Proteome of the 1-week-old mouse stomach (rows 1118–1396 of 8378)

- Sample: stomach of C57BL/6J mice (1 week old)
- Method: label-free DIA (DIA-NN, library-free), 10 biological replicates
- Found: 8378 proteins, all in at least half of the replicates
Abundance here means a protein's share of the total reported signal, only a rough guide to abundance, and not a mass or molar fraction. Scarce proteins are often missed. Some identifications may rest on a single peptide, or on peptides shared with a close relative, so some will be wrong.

gene,protein_id,protein,share (ppm),seen_in
Ptk7,Q8BKG3,Inactive tyrosine-protein kinase 7,110,10/10
Vwa5a,Q99KC8,von Willebrand factor A domain-containing protein 5A,110,10/10
Msrb3,Q8BU85,"Methionine-R-sulfoxide reductase B3, mitochondrial",110,10/10
Arpc1a,Q9R0Q6,Actin-related protein 2/3 complex subunit 1A,110,10/10
Cd44,P15379,CD44 antigen,110,10/10
Hspa2,P17156,Heat shock-related 70 kDa protein 2,110,10/10
Abhd14b,Q8VCR7,Putative protein-lysine deacylase ABHD14B,110,10/10
Ndufs5,Q99LY9,NADH dehydrogenase [ubiquinone] iron-sulfur protein 5,110,10/10
Slc25a20,Q9Z2Z6,Mitochondrial carnitine/acylcarnitine carrier protein,110,10/10
Adprh,P54923,ADP-ribosylhydrolase ARH1,110,10/10
Lmnb2,P21619,Lamin-B2,110,10/10
Samm50,Q8BGH2,Sorting and assembly machinery component 50 homolog,110,10/10
Purb,O35295,Transcriptional regulator protein Pur-beta,110,10/10
Tes,P47226,Testin,110,10/10
Pfkm,P47857,"ATP-dependent 6-phosphofructokinase, muscle type",110,10/10
Ccdc190,Q3URK1,Coiled-coil domain-containing protein 190,110,6/10
Maoa,Q64133,Amine oxidase [flavin-containing] A,110,10/10
Rdx,P26043,Radixin,110,10/10
Kank2,Q8BX02,KN motif and ankyrin repeat domain-containing protein 2,110,10/10
Psmc5,P62196,26S proteasome regulatory subunit 8,110,10/10
Rcn1,Q05186,Reticulocalbin-1,110,10/10
Hars1,Q61035,"Histidine--tRNA ligase, cytoplasmic",110,10/10
Etfdh,Q921G7,"Electron transfer flavoprotein-ubiquinone oxidoreductase, mitochondrial",110,10/10
Dhx15,O35286,ATP-dependent RNA helicase DHX15,110,10/10
Fubp1,Q91WJ8,Far upstream element-binding protein 1,110,10/10
Aars1,Q8BGQ7,"Alanine--tRNA ligase, cytoplasmic",110,10/10
Lrpprc,Q6PB66,"Leucine-rich PPR motif-containing protein, mitochondrial",110,10/10
Efhd2,Q9D8Y0,EF-hand domain-containing protein D2,110,10/10
Bicra,F8VPZ9,BRD4-interacting chromatin-remodeling complex-associated protein,110,10/10
Lsm3,P62311,U6 snRNA-associated Sm-like protein LSm3,110,10/10
Pmm2,Q9Z2M7,Phosphomannomutase 2,110,10/10
Ndufa2,Q9CQ75,NADH dehydrogenase [ubiquinone] 1 alpha subcomplex subunit 2,110,10/10
Rplp1,P47955,Large ribosomal subunit protein P1,110,10/10
Rbm8a,Q9CWZ3,RNA-binding protein 8A,110,10/10
Sae1,Q9R1T2,SUMO-activating enzyme subunit 1,110,10/10
Lypla1,P97823,Acyl-protein thioesterase 1,110,10/10
Snrpd1,P62315,Small nuclear ribonucleoprotein Sm D1,110,10/10
Gart,Q64737,Trifunctional purine biosynthetic protein adenosine-3,110,10/10
Qdpr,Q8BVI4,Dihydropteridine reductase,100,10/10
Eif3f,Q9DCH4,Eukaryotic translation initiation factor 3 subunit F,100,10/10
Rnase1,P00683,Ribonuclease pancreatic,100,8/10
Vps29,Q9QZ88,Vacuolar protein sorting-associated protein 29,100,10/10
Gfus,P23591,GDP-L-fucose synthase,100,10/10
Got1,P05201,"Aspartate aminotransferase, cytoplasmic",100,10/10
Gars1,Q9CZD3,Glycine--tRNA ligase,100,10/10
Cela3b,Q9CQ52,Chymotrypsin-like elastase family member 3B,100,10/10
Sumo1,P63166,Small ubiquitin-related modifier 1,100,10/10
Casp6,O08738,Caspase-6,100,10/10
Dnm1l,Q8K1M6,Dynamin-1-like protein,100,10/10
Kctd12,Q6WVG3,BTB/POZ domain-containing protein KCTD12,100,10/10
Chid1,Q922Q9,Chitinase domain-containing protein 1,100,10/10
Krt82,Q99M74,"Keratin, type II cuticular Hb2",100,8/10
Dpp3,Q99KK7,Dipeptidyl peptidase 3,100,10/10
Dynlrb1,P62627,Dynein light chain roadblock-type 1,100,10/10
Tma7,Q8K003,Translation machinery-associated protein 7,100,10/10
Sf3b1,Q99NB9,Splicing factor 3B subunit 1,100,10/10
Dync1i2,O88487,Cytoplasmic dynein 1 intermediate chain 2,100,10/10
Arf6,P62331,ADP-ribosylation factor 6,100,10/10
Nans,Q99J77,N-acetylneuraminate-9-phosphate synthase,100,10/10
Ilf2,Q9CXY6,Interleukin enhancer-binding factor 2,100,10/10
Dhrs1,Q99L04,Dehydrogenase/reductase SDR family member 1,100,10/10
Cpt2,P52825,"Carnitine O-palmitoyltransferase 2, mitochondrial",100,10/10
Rbp2,Q08652,Retinol-binding protein 2,100,10/10
Mtap,Q9CQ65,S-methyl-5'-thioadenosine phosphorylase,100,10/10
M6pr,P24668,Cation-dependent mannose-6-phosphate receptor,100,10/10
Sparc,P07214,SPARC,100,10/10
Pdcd6,P12815,Programmed cell death protein 6,100,10/10
Rab18,P35293,Ras-related protein Rab-18,100,10/10
Pcp4,P63054,Calmodulin regulator protein PCP4,100,10/10
Hras,Q61411,GTPase HRas,100,10/10
Nup85,Q8R480,Nuclear pore complex protein Nup85,100,10/10
Mfge8,P21956,Lactadherin,100,10/10
Dnm3,Q8BZ98,Dynamin-3,100,10/10
Oxsr1,Q6P9R2,Serine/threonine-protein kinase OSR1,100,10/10
Eif4e,P63073,Eukaryotic translation initiation factor 4E,100,10/10
Kif5b,Q61768,Kinesin-1 heavy chain,100,10/10
Tmem43,Q9DBS1,Transmembrane protein 43,100,10/10
Itpr3,P70227,"Inositol 1,4,5-trisphosphate-gated calcium channel ITPR3",100,10/10
Eif3g,Q9Z1D1,Eukaryotic translation initiation factor 3 subunit G,100,10/10
Fkbp11,Q9D1M7,Peptidyl-prolyl cis-trans isomerase FKBP11,100,10/10
Rer1,Q9CQU3,Protein RER1,100,10/10
Rtn1,Q8K0T0,Reticulon-1,100,10/10
Ptpa,P58389,Serine/threonine-protein phosphatase 2A activator,100,10/10
Tfg,Q9Z1A1,TFG protein,100,10/10
Ap2a2,P17427,AP-2 complex subunit alpha-2,100,10/10
Psmd1,Q3TXS7,26S proteasome non-ATPase regulatory subunit 1,100,10/10
Pitpna,P53810,Phosphatidylinositol transfer protein alpha isoform,100,10/10
Cela1,Q91X79,Chymotrypsin-like elastase family member 1,100,8/10
Eif3d,O70194,Eukaryotic translation initiation factor 3 subunit D,100,10/10
Arsi/Arsj,Q32KI9,Arylsulfatase I,100,10/10
Dek,Q7TNV0,Protein DEK,100,10/10
Psmd11,Q8BG32,26S proteasome non-ATPase regulatory subunit 11,100,10/10
Mpdu1,Q9R0Q9,Mannose-P-dolichol utilization defect 1 protein,100,10/10
Eppk1,Q8R0W0,Epiplakin,100,10/10
Psmd3,P14685,26S proteasome non-ATPase regulatory subunit 3,99,10/10
Picalm,Q7M6Y3,Phosphatidylinositol-binding clathrin assembly protein,99,10/10
Aifm1,Q9Z0X1,"Apoptosis-inducing factor 1, mitochondrial",99,10/10
Hspb6,Q5EBG6,Heat shock protein beta-6,99,10/10
Ndufv3,Q8BK30,"NADH dehydrogenase [ubiquinone] flavoprotein 3, mitochondrial",99,10/10
Prkar2a,P12367,cAMP-dependent protein kinase type II-alpha regulatory subunit,99,10/10
Btf3l4,Q9CQH7,Transcription factor BTF3 homolog 4,99,10/10
Ufm1,P61961,Ubiquitin-fold modifier 1,99,10/10
Sntb2,Q61235,Beta-2-syntrophin,99,10/10
Pgm2,Q7TSV4,Phosphopentomutase,99,10/10
Acat2,Q8CAY6,"Acetyl-CoA acetyltransferase, cytosolic",98,10/10
Caprin1,Q60865,Caprin-1,98,10/10
Pfdn2,O70591,Prefoldin subunit 2,98,10/10
Ctsz,Q9WUU7,Cathepsin Z,98,10/10
Rbm39,Q8VH51,RNA-binding protein 39,98,10/10
Thrap3,Q569Z6,Thyroid hormone receptor-associated protein 3,98,10/10
Dpm1,O70152,Dolichol-phosphate mannosyltransferase subunit 1,98,10/10
Niban2,Q8R1F1,Protein Niban 2,98,10/10
Top1,Q04750,DNA topoisomerase 1,98,10/10
Cirbp,P60824,Cold-inducible RNA-binding protein,97,10/10
Acadsb,Q9DBL1,"Short/branched chain specific acyl-CoA dehydrogenase, mitochondrial",97,10/10
Serpinb5,P70124,Serpin B5,97,10/10
Ehd4,Q9EQP2,EH domain-containing protein 4,97,10/10
Nipsnap2,O55126,Protein NipSnap homolog 2,97,10/10
Emd,O08579,Emerin,97,10/10
Numa1,E9Q7G0,Nuclear mitotic apparatus protein 1,97,10/10
Snrpf,P62307,Small nuclear ribonucleoprotein F,97,10/10
Ipo5,Q8BKC5,Importin-5,97,10/10
Twf1,Q91YR1,Twinfilin-1,97,10/10
Slc25a12,Q8BH59,"Electrogenic aspartate/glutamate antiporter SLC25A12, mitochondrial",97,10/10
Hmgb3,O54879,High mobility group protein B3,97,10/10
Hnrnpdl,Q9Z130,Heterogeneous nuclear ribonucleoprotein D-like,97,10/10
Gna11,P21278,Guanine nucleotide-binding protein subunit alpha-11,97,10/10
Lin7c,O88952,Protein lin-7 homolog C,96,10/10
Psmd6,Q99JI4,26S proteasome non-ATPase regulatory subunit 6,96,10/10
Hpx,Q91X72,Hemopexin,96,10/10
Apex1,P28352,DNA repair nuclease/redox regulator APEX1,96,10/10
Cope,O89079,Coatomer subunit epsilon,96,10/10
Gnao1,P18872,Guanine nucleotide-binding protein G(o) subunit alpha,96,10/10
Nucb2,P81117,Nucleobindin-2,96,10/10
Sgta,Q8BJU0,Small glutamine-rich tetratricopeptide repeat-containing protein alpha,96,10/10
Tubg1,P83887,Tubulin gamma-1 chain,96,10/10
Casp14,O89094,Caspase-14,96,10/10
Psmc6,P62334,26S proteasome regulatory subunit 10B,96,10/10
Sec13,Q9D1M0,Protein SEC13 homolog,95,10/10
Macf1,Q9QXZ0,"Microtubule-actin cross-linking factor 1, isoforms 1/2/3/4",95,10/10
Ufc1,Q9CR09,Ubiquitin-fold modifier-conjugating enzyme 1,95,10/10
Col3a1,P08121,Collagen alpha-1(III) chain,95,10/10
Capg,P24452,Macrophage-capping protein,95,10/10
Ndufb7,Q9CR61,NADH dehydrogenase [ubiquinone] 1 beta subcomplex subunit 7,95,10/10
Gpx7,Q99LJ6,Glutathione peroxidase 7,95,10/10
Cenpt,Q3TJM4,Centromere protein T,95,10/10
Tmod3,Q9JHJ0,Tropomodulin-3,95,10/10
Alcam,Q61490,CD166 antigen,94,10/10
Nox3,Q672J9,NADPH oxidase 3,94,9/10
Mgll,O35678,Monoglyceride lipase,94,10/10
Ndufa12,Q7TMF3,NADH dehydrogenase [ubiquinone] 1 alpha subcomplex subunit 12,94,10/10
Snrpa1,P57784,U2 small nuclear ribonucleoprotein A',94,10/10
Hopx,Q8R1H0,Homeodomain-only protein,94,10/10
Paics,Q9DCL9,Bifunctional phosphoribosylaminoimidazole carboxylase/phosphoribosylaminoimidazole succinocarboxamide synthetase,94,10/10
C1qbp,O35658,"Complement component 1 Q subcomponent-binding protein, mitochondrial",94,10/10
Rbm14,Q8C2Q3,RNA-binding protein 14,93,10/10
Abcd3,P55096,ATP-binding cassette sub-family D member 3,93,10/10
Nudc,O35685,Nuclear migration protein nudC,93,10/10
Napa,Q9DB05,Alpha-soluble NSF attachment protein,93,10/10
Add1,Q9QYC0,Alpha-adducin,93,10/10
Ces2g,E9PV38,Carboxylic ester hydrolase,93,10/10
Fmo2,Q8K2I3,Dimethylaniline monooxygenase [N-oxide-forming] 2,93,10/10
Pc,Q05920,"Pyruvate carboxylase, mitochondrial",93,10/10
Safb,D3YXK2,Scaffold attachment factor B1,93,10/10
Rbx1,P62878,E3 ubiquitin-protein ligase RBX1,93,10/10
Snx6,Q6P8X1,Sorting nexin-6,93,10/10
Vps13b,Q80TY5,Intermembrane lipid transfer protein VPS13B,92,9/10
P3h1,Q3V1T4,Prolyl 3-hydroxylase 1,92,10/10
U2surp,Q6NV83,U2 snRNP-associated SURP motif-containing protein,92,10/10
Zdbf2,Q5SS00,DBF4-type zinc finger-containing protein 2 homolog,92,10/10
Ddt,O35215,D-dopachrome decarboxylase,92,10/10
Aimp1,P31230,Aminoacyl tRNA synthase complex-interacting multifunctional protein 1,92,10/10
Lsm6,P62313,U6 snRNA-associated Sm-like protein LSm6,92,10/10
Sdhd,Q9CXV1,"Succinate dehydrogenase [ubiquinone] cytochrome b small subunit, mitochondrial",91,10/10
Eml5,Q8BQM8,Echinoderm microtubule-associated protein-like 5,91,7/10
Lama5,Q61001,Laminin subunit alpha-5,91,10/10
Fth1,P09528,Ferritin heavy chain,91,10/10
Cldn18,P56857,Claudin-18,91,10/10
Hibadh,Q99L13,"3-hydroxyisobutyrate dehydrogenase, mitochondrial",91,10/10
Cept1,Q8BGS7,Choline/ethanolaminephosphotransferase 1,91,10/10
Gmds,Q8K0C9,"GDP-mannose 4,6 dehydratase",91,10/10
Ndufs6,P52503,"NADH dehydrogenase [ubiquinone] iron-sulfur protein 6, mitochondrial",91,10/10
Sacm1l,Q9EP69,Phosphatidylinositol-3-phosphatase SAC1,91,10/10
Cat,P24270,Catalase,91,10/10
Nherf1,P70441,Na(+)/H(+) exchange regulatory cofactor NHE-RF1,91,10/10
Crkl,P47941,Crk-like protein,90,10/10
Slc25a24,Q8BMD8,Mitochondrial adenyl nucleotide antiporter SLC25A24,90,10/10
Fkbp9,Q9Z247,Peptidyl-prolyl cis-trans isomerase FKBP9,90,10/10
Mcts1,Q9DB27,Malignant T-cell-amplified sequence 1,90,10/10
Aldh18a1,Q9Z110,Delta-1-pyrroline-5-carboxylate synthase,90,10/10
Eif3i,Q9QZD9,Eukaryotic translation initiation factor 3 subunit I,90,10/10
Kng1,O08677,Kininogen-1,90,10/10
Psmd12,Q9D8W5,26S proteasome non-ATPase regulatory subunit 12,90,10/10
Ahsa1,Q8BK64,Activator of 90 kDa heat shock protein ATPase homolog 1,90,10/10
Luc7l2,Q7TNC4,Putative RNA-binding protein Luc7-like 2,90,10/10
Psmd4,O35226,26S proteasome non-ATPase regulatory subunit 4,89,10/10
Col18a1,P39061,Collagen alpha-1(XVIII) chain,89,10/10
Tm9sf2,P58021,Transmembrane 9 superfamily member 2,89,10/10
Iars1,Q8BU30,"Isoleucine--tRNA ligase, cytoplasmic",89,10/10
Islr,Q6GU68,Immunoglobulin superfamily containing leucine-rich repeat protein,89,10/10
Haus4,Q8BFT2,HAUS augmin-like complex subunit 4,89,9/10
Rbbp9,O88851,Serine hydrolase RBBP9,89,10/10
Gsr,P47791,"Glutathione reductase, mitochondrial",89,10/10
Fbxo40,P62932,F-box only protein 40,89,10/10
Aldh3b2,E9Q3E1,Aldehyde dehydrogenase family 3 member B2,89,10/10
H2bc26/H2bu2,Q8CGP0,Histone H2B type 3-B,89,10/10
Prrc1,Q3UPH1,Protein PRRC1,89,10/10
Crk,Q64010,Adapter molecule crk,89,10/10
Cdipt,Q8VDP6,CDP-diacylglycerol--inositol 3-phosphatidyltransferase,89,10/10
Gnas,Q6R0H7,Guanine nucleotide-binding protein G(s) subunit alpha isoforms XLas,88,10/10
Btf3,Q64152,Transcription factor BTF3,88,10/10
Cpsf6,Q6NVF9,Cleavage and polyadenylation specificity factor subunit 6,88,10/10
Etf1,Q8BWY3,Eukaryotic peptide chain release factor subunit 1,88,10/10
Chchd3,Q9CRB9,MICOS complex subunit Mic19,88,10/10
Hnrnph2,P70333,Heterogeneous nuclear ribonucleoprotein H2,88,10/10
Ndufa6,Q9CQZ5,NADH dehydrogenase [ubiquinone] 1 alpha subcomplex subunit 6,88,10/10
Mybbp1a,Q7TPV4,Myb-binding protein 1A,88,10/10
Npepps,Q11011,Puromycin-sensitive aminopeptidase,88,10/10
Gcn1,E9PVA8,Stalled ribosome sensor GCN1,88,10/10
Basp1,Q91XV3,Brain acid soluble protein 1,88,10/10
Cyrib,Q921M7,CYFIP-related Rac1 interactor B,88,10/10
Dbnl,Q62418,Drebrin-like protein,88,10/10
Ap1b1,O35643,AP-1 complex subunit beta-1,88,10/10
Tpd52l2,Q9CYZ2,Tumor protein D54,87,10/10
Hspb8,Q9JK92,Heat shock protein beta-8,87,10/10
Ahcyl1,Q80SW1,S-adenosylhomocysteine hydrolase-like protein 1,87,10/10
Supt6h,Q62383,Transcription elongation factor SPT6,87,10/10
Nop56,Q9D6Z1,Nucleolar protein 56,87,10/10
Yars1,Q91WQ3,"Tyrosine--tRNA ligase, cytoplasmic",87,10/10
Ppp1r12c,Q3UMT1,Protein phosphatase 1 regulatory subunit 12C,87,10/10
Gale,Q8R059,UDP-glucose 4-epimerase,87,10/10
Unc80,Q8BLN6,Protein unc-80 homolog,87,10/10
Pck2,Q8BH04,"Phosphoenolpyruvate carboxykinase [GTP], mitochondrial",87,10/10
Rtl5,Q5DTT4,Retrotransposon Gag-like protein 5,87,9/10
Pdlim4,P70271,PDZ and LIM domain protein 4,87,10/10
Srp54c,E9PXC0,Signal recognition particle 54 kDa protein,86,10/10
H1f10,Q80ZM5,"H1 histone family, member X",86,10/10
Eif3h,Q91WK2,Eukaryotic translation initiation factor 3 subunit H,86,10/10
Ubqln1,Q8R317,Ubiquilin-1,86,10/10
Prpf8,Q99PV0,Pre-mRNA-processing-splicing factor 8,86,10/10
Mcm3,P25206,DNA replication licensing factor MCM3,86,10/10
Rnpep,Q8VCT3,Aminopeptidase B,86,10/10
Serpina1b,P22599,Alpha-1-antitrypsin 1-2,86,10/10
Stt3b,Q3TDQ1,Dolichyl-diphosphooligosaccharide--protein glycosyltransferase subunit STT3B,86,10/10
Gtf2i,Q9ESZ8,General transcription factor II-I,86,10/10
Pik3c2g,O70167,Phosphatidylinositol 3-kinase C2 domain-containing subunit gamma,86,10/10
Upf1,Q9EPU0,Regulator of nonsense transcripts 1,86,10/10
Gpd1l,Q3ULJ0,Glycerol-3-phosphate dehydrogenase 1-like protein,86,10/10
Magoh/Magohb,P61327,Protein mago nashi homolog,86,10/10
Mrpl11,Q9CQF0,Large ribosomal subunit protein uL11m,86,10/10
Mt-Cyb,P00158,Cytochrome b,86,10/10
Pacsin2,Q9WVE8,Protein kinase C and casein kinase substrate in neurons protein 2,86,10/10
Csrp2,P97314,Cysteine and glycine-rich protein 2,86,10/10
Slc3a2,P10852,Amino acid transporter heavy chain SLC3A2,85,10/10
Thada,A8C756,tRNA (32-2'-O)-methyltransferase regulator THADA,85,10/10
Celf1,P28659,CUGBP Elav-like family member 1,85,10/10
Gstt3,Q99L20,Glutathione S-transferase theta-3,85,10/10
Igkv17-121,A0A075B5J9,Immunoglobulin kappa variable 17-127,85,9/10
Glg1,Q61543,Golgi apparatus protein 1,85,10/10
Chd4,Q6PDQ2,Chromodomain-helicase-DNA-binding protein 4,85,10/10
Mcm2,P97310,DNA replication licensing factor MCM2,85,10/10
Tinagl1,Q99JR5,Tubulointerstitial nephritis antigen-like,84,10/10
Ggh,Q9Z0L8,Gamma-glutamyl hydrolase,84,10/10
Clint1,Q99KN9,Clathrin interactor 1,84,10/10
Vmn2r86,G5E8Y4,"Vomeronasal 2, receptor 86",84,10/10
Nsfl1c,Q9CZ44,NSFL1 cofactor p47,84,10/10
Lsm7,Q9CQQ8,U6 snRNA-associated Sm-like protein LSm7,84,10/10
Ppp1r12b,Q8BG95,Protein phosphatase 1 regulatory subunit 12B,84,10/10
Uchl3,Q9JKB1,Ubiquitin carboxyl-terminal hydrolase isozyme L3,84,10/10
Nid2,O88322,Nidogen-2,84,10/10
Fbp2,P70695,"Fructose-1,6-bisphosphatase isozyme 2",84,10/10
Dsp,E9Q557,Desmoplakin,83,10/10
Pdcd4,Q61823,Programmed cell death protein 4,83,10/10
Timm8a1,Q9WVA2,Mitochondrial import inner membrane translocase subunit Tim8 A,83,10/10
Svil,Q8K4L3,Supervillin,83,10/10
Mrpl12,Q9DB15,Large ribosomal subunit protein bL12m,83,10/10
Gpx3,P46412,Glutathione peroxidase 3,83,10/10
Ube2k,P61087,Ubiquitin-conjugating enzyme E2 K,83,10/10
Rab5a,Q9CQD1,Ras-related protein Rab-5A,83,10/10